**CNN1, Calponin-1 in Homo sapiens (entries 1 to 198 of 397)**

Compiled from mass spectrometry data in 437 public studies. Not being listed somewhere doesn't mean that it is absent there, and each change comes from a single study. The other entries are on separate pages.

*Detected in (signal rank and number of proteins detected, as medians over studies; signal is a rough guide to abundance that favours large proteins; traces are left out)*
- colon submucosa/wall  #8 of 3000 (1 study)
- femoral artery  #10 of 3600 (1 study)
- infrarenal aorta  #11 of 2300 (1 study)
- thoracic aorta  #19 of 6800 (1 study)
- prostate  #21 of 2500 (5 studies, 6 to 480)
- tumor  #43 of 6200 (1 study)
- intestine  #27 of 2200 (1 study)
- seminal vesicle  #25 of 1800 (1 study)
- appendix  #32 of 2000 (1 study)
- gastric tumor stroma  #46 of 1500 (1 study)
- outer foreskin  #30 of 600 (1 study)
- coronary artery  #40 of 880 (1 study)
- umbilical artery  #33 of 500 (1 study)
- left atrium  #110 of 5300 (1 study)
- menstrual blood-derived mesenchymal stem cells  #56 of 1300 (1 study)
- endometrium  #100 of 4000 (1 study)
- astrocytes (Homo sapiens with Severe acute respiratory syndrome coronavirus 2)  #120 of 5600 (1 study)
- inner foreskin  #40 of 580 (1 study)
- uterosacral ligament  #52 of 870 (1 study)
- fibroblastic foci  #85 of 2000 (2 studies, 51 to 120)
- astrocytes (Homo sapiens with Human immunodeficiency virus 1 with Severe acute respiratory syndrome coronavirus 2)  #150 of 5600 (1 study)
- carotid artery  #69 of 1200 (2 studies, 63 to 75)
- HFFF2 cells  #170 of 6700 (1 study)
- carotid atherosclerotic plaque  #120 of 3000 (2 studies, 55 to 190)
- meninges  #140 of 2800 (2 studies, 79 to 210)
- podocytes  #150 of 2700 (2 studies, 140 to 160)
- adrenal medulla  #150 of 2400 (1 study)
- intracranial artery  #63 of 420 (1 study)
- paraganglioma  #190 of 3500 (1 study)
- colon  #210 of 3500 (10 studies, middle half 50 to 390)
- pancreatic tumor stroma  #160 of 1900 (1 study)
- breast lobules  #110 of 900 (1 study)
- pancreatic tumor  #270 of 5100 (4 studies, 260 to 360)
- spleen  #220 of 3200 (1 study)
- cortex-derived Silk-Ovarioids  #99 of 580 (1 study)
- IMR-90 cells  #360 of 7500 (1 study)
- mitral valve  #190 of 1900 (2 studies, 160 to 210)
- coronary artery smooth muscle cells  #260 of 3600 (2 studies, 170 to 350)
- medulla-derived Silk-Ovarioids  #100 of 580 (1 study)
- pancreatic stellate cells  #140 of 1000 (1 study)
- hepatic stellate cells  #350 of 6400 (1 study)
- colorectal tumor  #280 of 4000 (5 studies, 120 to 880)
- anus  #230 of 2600 (1 study)
- fibroblasts (Homo sapiens with Murine respirovirus)  #410 of 7300 (1 study)
- right atrium  #350 of 5200 (2 studies, 340 to 360)
- urinary bladder  #270 of 3100 (2 studies, 11 to 530)
- iPSC-derived cardiomyocytes  #340 of 4600 (8 studies, middle half 240 to 1200)
- skin  #250 of 2400 (12 studies, middle half 180 to 380)
- bone marrow mesenchymal stromal cells  #360 of 4800 (2 studies, 310 to 400)
- Hs68 cells  #180 of 1200 (1 study)
- aortic valve  #320 of 3800 (1 study)
- adrenal gland  #440 of 6900 (2 studies, 380 to 500)
- occipital artery  #340 of 4200 (1 study)
- synovial membrane  #440 of 7000 (1 study)
- myotubes  #370 of 4800 (1 study)
- teratoma  #310 of 3400 (1 study)
- dermis  #260 of 2300 (3 studies, 91 to 660)
- kidney tubulointerstitium  #460 of 6800 (1 study)
- MRC-5 cells (Homo sapiens with Simian adenovirus Y25 with Severe acute respiratory syndrome coronavirus 2)  #460 of 5900 (1 study)
- sural nerve  #180 of 920 (1 study)
- WI-38 cells  #310 of 2500 (1 study)
- pancreatic neuroendocrine neoplasm  #520 of 7000 (1 study)
- lymph node perfusate  #240 of 1500 (1 study)
- lung  #350 of 2900 (10 studies, middle half 230 to 520)
- temporal artery  #420 of 4200 (1 study)
- foreskin fibroblasts  #470 of 4900 (2 studies, 300 to 640)
- Burkitt lymphoma tumor  #470 of 4900 (1 study)
- PANC-1 and stellate cell co-culture  #330 of 2200 (1 study)
- breast  #310 of 1900 (5 studies, 180 to 490)
- visceral adipose tissue  #320 of 2000 (2 studies, 170 to 480)
- esophagus  #490 of 4600 (4 studies, 380 to 1400)
- olfactory mucosa  #420 of 3300 (1 study)
- ileum  #440 of 3500 (1 study)
- SNU-423 cells  #600 of 6600 (1 study)
- RCC4 cells  #660 of 6300 (1 study)
- abdominal aorta  #200 of 600 (1 study)
- duodenum  #300 of 1300 (2 studies, 250 to 360)
- MRC-5 cells  #500 of 3500 (3 studies, 310 to 950)
- melanoma  #660 of 6100 (2 studies, 460 to 860)
- transplanted colon organoids  #580 of 4700 (1 study)
- testis  #670 of 5700 (1 study)
- fibroblasts  #670 of 5700 (6 studies, 380 to 2600)
- iPSC-derived endothelial cells  #730 of 6700 (1 study)
- lung tumor  #620 of 4700 (5 studies, 520 to 1100)
- rectal cancer  #580 of 4000 (1 study)
- mesangial cells  #760 of 6800 (1 study)
- mature scar  #340 of 1400 (1 study)
- liver metastasis  #770 of 7000 (1 study)
- jejunal mucosa  #740 of 6400 (1 study)
- left atrial appendage  #440 of 2200 (1 study)
- iPSC-derived cardiac cells  #800 of 6800 (1 study)
- colon mucosa  #590 of 3700 (4 studies, 17 to 1200)
- osteosarcoma cells  #820 of 7100 (1 study)
- arterial media  #250 of 670 (1 study)
- cardiac fibroblasts  #570 of 3200 (2 studies, 300 to 840)
- HFFF-TERT fibroblasts (Homo sapiens with Human betaherpesvirus 5)  #840 of 7000 (2 studies, 360 to 1300)
- left ventricle  #730 of 5000 (5 studies, 410 to 860)
- fibroblasts (Homo sapiens with Human betaherpesvirus 5)  #860 of 6900 (1 study)
- HFFF-TERT fibroblasts  #870 of 6900 (2 studies, 240 to 1500)
- mammary gland  #320 of 950 (1 study)
- HFFF-TERT fibroblasts (Homo sapiens with Vaccinia virus)  #890 of 6900 (2 studies, 250 to 1500)
- dental pulp stem cells  #710 of 4400 (1 study)
- lentoid bodies  #1100 of 8700 (1 study)
- embryoid bodies  #980 of 7200 (1 study)
- BJ fibroblasts  #580 of 2500 (1 study)
- subcutaneous adipose tissue  #710 of 3600 (2 studies, 670 to 760)
- NP/inner annulus fibrosus  #370 of 990 (1 study)
- olfactory neuroepithelial cells  #640 of 2900 (1 study)
- pancreatic stroma  #530 of 2000 (1 study)
- kidney cortex  #820 of 4600 (2 studies, 680 to 950)
- melanoma tumor  #630 of 2700 (1 study)
- HFF-1 cells  #850 of 4700 (4 studies, 680 to 1800)
- valve interstitial cells  #1100 of 7600 (1 study)
- kidney  #690 of 3000 (9 studies, middle half 560 to 1200)
- stem cell-derived cardiomyocyte aggregates  #820 of 4000 (1 study)
- dermal fibroblasts  #960 of 5000 (9 studies, middle half 520 to 1400)
- thrombus  #660 of 2300 (1 study)
- colorectal adenoma  #990 of 5200 (2 studies, 460 to 1500)
- lymph node  #620 of 2000 (1 study)
- endometrial stromal cells  #500 of 1300 (1 study)
- HFF-1 cells (Homo sapiens with Human betaherpesvirus 5)  #1000 of 5100 (1 study)
- thyroid  #610 of 1900 (2 studies, 600 to 630)
- HFF-1 cells (Homo sapiens with Monkeypox virus)  #780 of 3000 (1 study)
- SaOS-2 cells  #1000 of 5400 (2 studies, 260 to 1800)
- mesenchymal stem cells  #990 of 4800 (4 studies, 340 to 4300)
- interventricular septum  #1100 of 5400 (1 study)
- cardiac organoids  #1100 of 5200 (2 studies, 920 to 1200)
- astrocytes  #930 of 4000 (3 studies, 75 to 1000)
- pleura  #1100 of 5500 (1 study)
- ovarian carcinoma  #990 of 4400 (1 study)
- outer annulus fibrosus  #580 of 1500 (1 study)
- cytotrophoblast progenitor cells  #820 of 2900 (1 study)
- cancer-associated fibroblasts  #1200 of 6700 (2 studies, 160 to 2300)
- hepatocyte-like cells  #890 of 3300 (1 study)
- meibomian gland carcinoma cells  #960 of 3800 (1 study)
- hTERT-BJ-5ta fibroblasts  #760 of 2300 (1 study)
- ChiPS4 cells  #1000 of 3900 (1 study)
- ovarian tumor  #1300 of 6800 (2 studies, 1200 to 1500)
- adipose-derived stem cells  #910 of 3100 (1 study)
- skeletal muscle  #850 of 2700 (8 studies, middle half 590 to 950)
- iris  #870 of 2800 (1 study)
- proximal colon  #650 of 1600 (1 study)
- heart left ventricle  #920 of 3100 (5 studies, 840 to 1600)
- dermal interstitial fluid  #500 of 900 (1 study)
- nasal mucosa  #820 of 2400 (2 studies, 270 to 1400)
- ascending colon  #800 of 2300 (1 study)
- muscle-tendon tissue  #920 of 3000 (1 study)
- trophectoderm stem cells  #930 of 3000 (1 study)
- thyroid gland  #1100 of 4100 (2 studies, 470 to 1700)
- HFFF-TERT fibroblasts (Homo sapiens with human cytomegalovirus)  #1300 of 5800 (1 study)
- ERα-CALUX cells  #1200 of 4700 (1 study)
- breast tumor  #940 of 2900 (5 studies, 320 to 1500)
- HFFF2 cells (Homo sapiens with Human betaherpesvirus 5)  #1400 of 6800 (1 study)
- skin fibroblasts  #1200 of 4300 (8 studies, middle half 720 to 1800)
- oral squamous cell carcinoma  #1200 of 4600 (1 study)
- distal colon  #710 of 1600 (1 study)
- Huh7 cells  #1800 of 9800 (3 studies, 1300 to 2300)
- epithelium overlying fibroblastic foci  #930 of 2500 (1 study)
- MO3.13 cells  #860 of 2000 (1 study)
- placental villi  #1100 of 3200 (1 study)
- kidney tubular epithelial cells  #1900 of 9200 (1 study)
- U2OS cells  #1600 of 6500 (14 studies, middle half 1200 to 2200)
- BeWo b30 cells  #1200 of 3400 (1 study)
- metastatic tumor  #910 of 2100 (1 study)
- placental villi (Homo sapiens with Zika virus)  #1100 of 3200 (1 study)
- dorsolateral prefrontal cortex  #1100 of 2800 (1 study)
- bone marrow stromal cells  #1100 of 2800 (2 studies, 540 to 1600)
- bile duct  #1100 of 2800 (2 studies, 490 to 1700)
- heart  #1200 of 3500 (4 studies, 560 to 1700)
- cardiac microtissue  #1200 of 3300 (1 study)
- terminal ileum  #820 of 1500 (1 study)
- metastatic pancreatic ductal adenocarcinoma tumor  #1800 of 7000 (1 study)
- AC16 cells (Homo sapiens with Severe acute respiratory syndrome coronavirus 2)  #1500 of 4400 (1 study)
- soleus muscle  #1300 of 3600 (1 study)
- right atrial appendage  #1400 of 3900 (1 study)
- myocardium  #1200 of 2800 (1 study)
- Hs 578T cells  #1700 of 5600 (2 studies, 560 to 2900)
- iPSC-derived astrocytes (Homo sapiens with JC polyomavirus)  #2000 of 7600 (1 study)
- LX-2 cells  #2000 of 7300 (2 studies, 1700 to 2300)
- BJ-5ta cells  #2000 of 6400 (1 study)
- HK-2 cells (Homo sapiens with Severe acute respiratory syndrome coronavirus 2)  #1600 of 4300 (1 study)
- induced hepatocytes  #1900 of 5900 (1 study)
- iPSC-derived myoblasts  #1900 of 5700 (1 study)
- neural stem cells  #2300 of 8400 (2 studies, 1200 to 3500)
- iPSC-derived astrocytes  #2100 of 6800 (4 studies, 70 to 3700)
- bone marrow mesenchymal stem cells  #1100 of 1700 (1 study)
- trophectoderm-like cells  #2400 of 8600 (1 study)
- exocrine pancreas parenchyma  #1300 of 2500 (1 study)
- pancreatic tumor epithelium  #1500 of 3200 (1 study)
- colon goblet cells  #2200 of 6800 (1 study)
- head and neck squamous cell carcinoma tumor  #2600 of 9200 (1 study)
- right ventricle myocardium  #1400 of 2600 (1 study)
- induced pluripotent stem cells  #2300 of 7500 (8 studies, middle half 2100 to 3500)
- cancer cell lines  #2400 of 7300 (1 study)
- TIG-3 cells  #2300 of 6700 (1 study)
- hESC-derived organoids  #2400 of 7200 (1 study)
- Hep3B2.1-7 cells  #2300 of 6600 (1 study)
- SGBS preadipocytes  #1500 of 2600 (1 study)